# Phosphosite changes in diapausing versus freshly laid chicken blastoderms [1-154 of 463]

Chicken embryos enter diapause, a reversible developmental arrest, when freshly laid eggs are stored below incubation temperature. Blastoderms from eggs kept at 16 °C for about a week were compared with blastoderms from freshly laid eggs, each sample pooling several embryos. Phosphopeptides were TMT-labelled and enriched with Fe-NTA. Protein kinase C phosphorylates MARCKS and is implicated in the cold response that maintains this arrest.

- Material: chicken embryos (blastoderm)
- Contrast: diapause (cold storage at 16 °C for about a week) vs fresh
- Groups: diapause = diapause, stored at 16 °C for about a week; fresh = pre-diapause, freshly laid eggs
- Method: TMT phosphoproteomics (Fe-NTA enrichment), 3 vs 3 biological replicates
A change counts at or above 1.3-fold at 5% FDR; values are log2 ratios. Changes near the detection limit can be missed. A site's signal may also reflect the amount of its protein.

Of 2503 phosphorylation sites compared, 202 were higher and 261 lower in “diapause” than in “fresh”.

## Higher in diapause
Myristoylated alanine-rich C-kinase substrate (MARCKS S132) [A0A1D5PDE6]: +1.8, 3/3 agree; A-kinase anchoring protein 12 (AKAP12 S1733) [A0A1D5PLE4]: +1.4, 3/3 agree; Uncharacterized protein (RRAGC S392+S395) [A0A1D5PLJ0]: +1.3, 3/3 agree; Trans Golgi network protease furin (FURIN S766+S768) [Q91000]: +1.3, 3/3 agree; NADH:ubiquinone oxidoreductase subunit A13 (NDUFA13 S109) [A0A1D5P179]: +1.2, 3/3 agree; Cysteine--tRNA ligase, cytoplasmic (CARS1 S307) [Q5F408]: +1.2, 3/3 agree; Acyl-CoA-binding protein (DBI T35) [Q9PRL8]: +1.2, 3/3 agree; Transcriptional coactivator YAP1 (YAP1 S377) [A0A1D5PM63]: +1.2, 3/3 agree; Protein max (MAX S140+S144) [P52162]: +1.2, 3/3 agree; Uncharacterized protein (GFPT1 S261) [Q5ZIG5]: +1.1, 3/3 agree; Peptidylprolyl isomerase (FKBP15 S1218) [F1NNV4]: +1.0, 3/3 agree; Cytochrome b-c1 complex subunit 6 (UQCRHL S47) [D0VX28]: +1.0, 3/3 agree.
Microtubule associated protein 1A (MAP1A S1346) [F1P3R3]: +1.0, 3/3 agree; MSP domain-containing protein (VAPB S156) [F1NSW0]: +1.0, 3/3 agree; DUF1681 domain-containing protein (NECAP2 T227) [F1NN78]: +1.0, 3/3 agree; A-kinase anchoring protein 12 (AKAP12 S528) [A0A1D5PLE4]: +0.9, 3/3 agree; Eukaryotic translation initiation factor 4 gamma 2 (EIF4G2 S390) [F1P4A7]: +0.9, 3/3 agree; Gap junction alpha-1 protein (GJA1 S364) [P14154]: +0.9, 3/3 agree; Vesicle-associated membrane protein 2 (Q7LZ64 S26): +0.9, 3/3 agree; N(alpha)-acetyltransferase 30, NatC catalytic subunit (NAA30 S34) [F1NF93]: +0.9, 3/3 agree; Vitellogenin-3 (VTG3 S1389) [A0A3Q2U347]: +0.9, 3/3 agree; CAP-Gly domain-containing linker protein 1 (CLIP1 S313) [O42184]: +0.9, 3/3 agree; Vitellogenin-3 (VTG3 S924) [A0A3Q2U347]: +0.8, 3/3 agree; SLIT and NTRK like family member 2 (SLITRK2 S489) [F1NEZ4]: +0.8, 3/3 agree.
W2 domain-containing protein (EIF5 S390+S391) [A0A1L1RSN3]: +0.8, 3/3 agree; BUD13 homolog (BUD13 S456+S458) [A0A1D5PGI9]: +0.8, 3/3 agree; ENTH domain-containing protein (RCJMB04_3c5 S317) [Q5ZM53]: +0.8, 3/3 agree; Uncharacterized protein (SAAL1 S230) [R4GIB7]: +0.8, 3/3 agree; Pro-apoptotic WT1 regulator (PAWR S248) [F1NA74]: +0.8, 3/3 agree; Tubulin alpha chain (TUBA1A S439) [A0A1D5NW27]: +0.8, 3/3 agree; Vitellogenin-3 (VTG3 S1680) [A0A3Q2U347]: +0.8, 3/3 agree; Spen family transcriptional repressor (SPEN S3175) [A0A1D5P140]: +0.8, 3/3 agree; OTU deubiquitinase 4 (OTUD4 S940) [A0A1D5PFX4]: +0.8, 3/3 agree; PIT S411 [Q98TD1]: +0.7, 3/3 agree; Bcl-2-like protein 1 (BCL2L1 S70) [Q07816]: +0.7, 3/3 agree; Uncharacterized protein (RPL12 S38) [E1BTG1]: +0.7, 3/3 agree.
Progesterone receptor binding protein (rbf S65) [Q9YH14]: +0.7, 3/3 agree; Uncharacterized protein (MARCKSL1 S133) [Q5ZKS0]: +0.7, 3/3 agree; Fibrinogen alpha chain (FGA S445) [P14448]: +0.7, 3/3 agree; Rho GTPase activating protein 1 (ARHGAP1 S254) [A0A1D5PN07]: +0.7, 3/3 agree; Clathrin heavy chain (CLTC S67) [F1NW23]: +0.7, 3/3 agree; Spindle checkpoint protein BubR1 (BubR1 S509) [Q800D4]: +0.7, 3/3 agree; Ubiquitin carboxyl-terminal hydrolase 10 (USP10 S563) [Q5ZJN4]: +0.7, 3/3 agree; A-kinase anchoring protein 12 (AKAP12 T466) [A0A1D5PLE4]: +0.7, 3/3 agree; Presenilin-1 (PSEN1 T371+S372) [Q4JIM4]: +0.7, 3/3 agree; Microtubule-associated protein (MAP2 S530) [A0A3Q2U4G6]: +0.7, 3/3 agree; Microtubule associated protein 1S (MAP1S S1033+S1043) [A0A1D5P251]: +0.7, 3/3 agree; Fibrinogen alpha chain (FGA S468) [P14448]: +0.7, 3/3 agree.
WAS/WASL interacting protein family member 2 (WIPF2 S284) [A0A3Q3AFG2]: +0.7, 3/3 agree; Oxidative stress responsive kinase 1 (OXSR1 S339) [A0A3Q2U9U9]: +0.7, 3/3 agree; Ubiquitin carboxyl-terminal hydrolase 10 (USP10 S197) [Q5ZJN4]: +0.7, 3/3 agree; Uncharacterized protein (FLNB S2102) [A0A1D5PXM1]: +0.7, 3/3 agree; Uncharacterized protein (TSTD1 S284+S287) [A0A3Q2TUR0]: +0.7, 3/3 agree; LisH domain-containing protein (RCJMB04_25f13 S575) [Q5F3A3]: +0.7, 3/3 agree; Uncharacterized protein (A0A3Q2TYK3 T372): +0.7, 3/3 agree; RNA binding motif protein 33 (RBM33 S58+S69) [A0A1D5PCJ6]: +0.7, 3/3 agree; Dystrobrevin alpha (DTNA S665) [A0A1D5NXN6]: +0.7, 3/3 agree; Palmitoyltransferase (ZDHHC18 S336) [A0A1D5P2Z2]: +0.7, 3/3 agree; Cytochrome c (CYC S48) [P67881]: +0.7, 3/3 agree; Uncharacterized protein (A0A3Q2U7J0 S871): +0.7, 3/3 agree.
Uncharacterized protein (CAST S710) [A0A3Q2U6J9]: +0.7, 3/3 agree; Protein tweety homolog (TTYH3 S517) [A0A3Q2TZU8]: +0.7, 3/3 agree; Vitellogenin-3 (VTG3 S292+S296+S300) [Q91025]: +0.7, 3/3 agree; Optineurin (OPTN S214) [Q90Z16]: +0.7, 3/3 agree; Vitellogenin-1 (VTG1 S1615) [A0A1D5NUW2]: +0.7, 3/3 agree; Uncharacterized protein (A0A3Q2TYK3 S422+S426): +0.7, 3/3 agree; RRM domain-containing protein (RBM3 S14) [A0A3Q3AZJ6]: +0.7, 3/3 agree; DGCR8 microprocessor complex subunit (DGCR8 S273+S277) [A0A1D5PPX8]: +0.7, 3/3 agree; HABP4_PAI-RBP1 domain-containing protein (SERBP1 S333) [F1NYE5]: +0.6, 3/3 agree; Uncharacterized protein (HSPBP1 T321) [A0A1D5P628]: +0.6, 3/3 agree; Alsin Rho guanine nucleotide exchange factor ALS2 (ALS2 T505) [E1BX75]: +0.6, 3/3 agree; Lymphocyte-specific protein 1 pseudo 1 (LSP1P1 S275) [Q5F3Y0]: +0.6, 3/3 agree.
Calcium-transporting ATPase (ATP2B4 S1159) [A0A3Q2TVE8]: +0.6, 3/3 agree; Vitellogenin-2 (VTG2 S1194) [F1NFL6]: +0.6, 3/3 agree; Ess-2 splicing factor homolog (E1C0J8 T506): +0.6, 3/3 agree; Tumor protein p53 binding protein 1 (TP53BP1 T1136+S1137+S1146) [A0A1D5P3K1]: +0.6, 3/3 agree; Vitellogenin-3 (VTG3 S1046+S1047) [A0A3Q2U347]: +0.6, 3/3 agree.

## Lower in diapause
Histone H1.10 (P08286 S189): -2.1, 3/3 agree; N-myc downstream regulated 1 (NDRG1 T346+S352) [A0A3Q3A8D7]: -2.0, 3/3 agree; Microtubule associated protein 1B (MAP1B S1482+S1487+S1490) [E1C1Q2]: -1.9, 3/3 agree; Histone H1.03 (P08285 S192): -1.7, 3/3 agree; RanBD1 domain-containing protein (RANBP1 T57+S58) [A0A3Q2TU27]: -1.7, 3/3 agree; H1 histone family member X (H1-10 S195) [A0A1D5PKI0]: -1.7, 3/3 agree; Nucleoporin 153 (NUP153 S692) [A0A1D5PXQ1]: -1.6, 3/3 agree; Arginine and serine rich protein 1 (RSRP1 S92) [A0A3Q2U4I5]: -1.5, 3/3 agree; RNF111_N domain-containing protein (CZH18ORF25 S148+S150) [A0A1D5PPP4]: -1.5, 3/3 agree; Ribosomal protein S6 (Q9PTD6 S242+S245): -1.5, 3/3 agree; ERCC excision repair 6 like, spindle assembly checkpoint helicase (ERCC6L S1070) [F1NCD0]: -1.5, 3/3 agree; C2H2-type domain-containing protein (ZNF609 S1318) [A0A1D5PJ02]: -1.4, 3/3 agree; WW domain-binding protein 4 (WBP4 S273) [F1NXG2]: -1.3, 3/3 agree; Microtubule associated protein 1S (MAP1S T998) [A0A1D5P251]: -1.3, 3/3 agree; Microtubule associated protein 1B (MAP1B S1482+S1487) [E1C1Q2]: -1.3, 3/3 agree; Eukaryotic translation initiation factor 4E nuclear import factor 1 (EIF4ENIF1 S956) [E1BTK8]: -1.3, 3/3 agree; Proline rich coiled-coil 2B (PRRC2B S1124+S1128) [A0A3Q2UAD0]: -1.3, 3/3 agree; GRB2 associated binding protein 1 (GAB1 S436) [F1NHL8]: -1.3, 3/3 agree; Eukaryotic translation elongation factor 1 delta (EEF1D S148) [A0A1D5PPL7]: -1.3, 3/3 agree; Targeting protein for Xklp2 (RCJMB04_27p20 S484) [Q5ZIC6]: -1.3, 3/3 agree.
Nucleophosmin/nucleoplasmin 2 (NPM2 S11) [A0A3Q2UFZ5]: -1.2, 3/3 agree; Microtubule-associated protein (MAP2 S388) [A0A3Q2U4G6]: -1.2, 3/3 agree; Nucleolar and coiled-body phosphoprotein 1 (NOLC1 T596) [A0A1D5PUU2]: -1.2, 3/3 agree; SURF6 domain-containing protein (SURF6 S89) [A0A1D5PPM7]: -1.2, 3/3 agree; Nucleolin (NCL S94) [P15771]: -1.1, 3/3 agree; Uncharacterized protein (RUNX1T1 S271) [A0A1D5PBA3]: -1.1, 3/3 agree; C2H2-type domain-containing protein (ZNF609 S577+S579) [A0A1D5PJ02]: -1.1, 3/3 agree; Microtubule-associated protein (MAP4 S1005) [A0A1D5NW88]: -1.1, 3/3 agree; Microtubule associated protein 1B (MAP1B S1471) [E1C1Q2]: -1.1, 3/3 agree; Microtubule associated protein 1B (MAP1B S1857) [E1C1Q2]: -1.1, 3/3 agree; LisH domain-containing protein (TCOF1 S575+S587) [F1NRG3]: -1.1, 3/3 agree; Microtubule associated protein 1B (MAP1B S596) [E1C1Q2]: -1.1, 3/3 agree; Splicing factor SWAP (SFSWAP S920+S922+S926) [A0A1D5PL57]: -1.1, 3/3 agree; Microtubule associated protein 1B (MAP1B S1908) [E1C1Q2]: -1.1, 3/3 agree; N-myc downstream regulated 1 (NDRG1 T346) [A0A3Q3A8D7]: -1.1, 3/3 agree; WH1 domain-containing protein (ENAH T468) [F6QJK6]: -1.0, 3/3 agree; TACC_C domain-containing protein (RCJMB04_5e11 T422) [Q5ZLP9]: -1.0, 3/3 agree; Stathmin (STMN1 T147) [P31395]: -1.0, 3/3 agree; HABP4_PAI-RBP1 domain-containing protein (SERBP1 S25) [F1NYE5]: -1.0, 3/3 agree; Targeting protein for Xklp2 (RCJMB04_27p20 S178) [Q5ZIC6]: -1.0, 3/3 agree.
Telomere-associated protein RIF1 (RIF1 T1534) [E1C2U2]: -1.0, 3/3 agree; Uncharacterized protein (WHSC1 S384+S387) [A0A3Q2TWQ9]: -1.0, 3/3 agree; Uncharacterized protein (BCL11A S586+S591) [A0A1D5PMI2]: -1.0, 3/3 agree; JC7 (JC7 T228+S230) [Q76MF7]: -1.0, 3/3 agree; BCL9 like (BCL9L S122) [A0A3Q2U7D7]: -1.0, 3/3 agree; RNF111_N domain-containing protein (CZH18ORF25 S79) [A0A1D5PPP4]: -1.0, 3/3 agree; TACC_C domain-containing protein (RCJMB04_5e11 S166+S173) [Q5ZLP9]: -1.0, 3/3 agree; BCL9 transcription coactivator (BCL9 T115) [A0A1D5PQ44]: -1.0, 3/3 agree; Serine/arginine-rich splicing factor 1 (SRSF1 S199+S201) [Q5ZML3]: -1.0, 3/3 agree; Alpha thalassemia/mental retardation syndrome (V9GW36 S959+S960): -1.0, 3/3 agree; Uncharacterized protein (LOC776067 S1277+S1281) [A0A3Q2U8L2]: -0.9, 3/3 agree; BHLH domain-containing protein (TCF3 S332) [A0A3Q2UEX3]: -0.9, 3/3 agree; Uncharacterized protein (CAST S677) [A0A3Q2U6J9]: -0.9, 3/3 agree; CAP-ZIP_m domain-containing protein (FAM21C S606+S607) [F1NZV4]: -0.9, 3/3 agree; Ubiquitin associated protein 2 like (UBAP2L T472) [A0A1D5P8V6]: -0.9, 3/3 agree; Delta(14)-sterol reductase LBR (LBR S73) [F6UZR6]: -0.9, 3/3 agree; High mobility group protein I-C (HMGI-C S44) [O73816]: -0.9, 3/3 agree; Proline rich coiled-coil 2C (PRRC2C S2018) [A0A3Q2U5P0]: -0.9, 3/3 agree; LisH domain-containing protein (RCJMB04_25f13 S626) [Q5F3A3]: -0.9, 3/3 agree; Nucleophosmin/nucleoplasmin 2 (NPM2 S171) [A0A3Q2UFZ5]: -0.9, 3/3 agree.
MAP7 domain containing 1 (MAP7D1 S468+S475) [F1NYV3]: -0.9, 3/3 agree; RAB11 family interacting protein 1 (RAB11FIP1 S273) [A0A3Q2U8V0]: -0.8, 3/3 agree; Telomere-associated protein RIF1 (RIF1 T1402) [E1C2U2]: -0.8, 3/3 agree; TACC_C domain-containing protein (RCJMB04_5e11 S489+S491) [Q5ZLP9]: -0.8, 3/3 agree; WD_REPEATS_REGION domain-containing protein (CDC20 S77) [Q5ZI36]: -0.8, 3/3 agree; Vimentin (VIM S51) [A0A1L1RXL9]: -0.8, 3/3 agree; A-kinase anchoring protein 12 (AKAP12 S869) [A0A1D5PLE4]: -0.8, 3/3 agree; Uncharacterized protein (HNRNPA1 S326) [A0A1D5P5G1]: -0.8, 3/3 agree; FCS-type domain-containing protein (L3MBTL2 S85) [A0A3Q3A797]: -0.8, 3/3 agree; Glycylpeptide N-tetradecanoyltransferase (NMT2 S38) [E1BTJ1]: -0.8, 3/3 agree; Uncharacterized protein (RASAL3 S1243+S1248) [A0A1D5PCF7]: -0.8, 3/3 agree; G-patch domain containing 8 (GPATCH8 S765+S767) [A0A1D5PKM3]: -0.8, 3/3 agree; GRIN_C domain-containing protein (GPRIN1 T268) [A0A1L1RXI4]: -0.8, 3/3 agree; Uncharacterized protein (TGFB1I1 S298) [A0A3Q2UAL9]: -0.8, 3/3 agree; PAT1 homolog 1, processing body mRNA decay factor (PATL1 S273) [A0A1D5PJZ8]: -0.8, 3/3 agree; Mapk-regulated corepressor-interacting protein 1 (MCRIP1 S21) [Q5ZIU1]: -0.8, 3/3 agree; Reticulon (NOGO S41+S43) [Q5MAJ0]: -0.8, 3/3 agree.

The largest increase is at MARCKS S132, a site on a well-known PKC substrate, while phosphosites on linker histone H1, NDRG1, RANBP1, nucleoporin 153 and ribosomal protein S6 fall, consistent with halted proliferation. Blastoderms are dissected from yolk, so yolk-derived proteins can appear in the data and may partly reflect how much yolk stayed with the dissected blastoderms rather than embryonic signalling.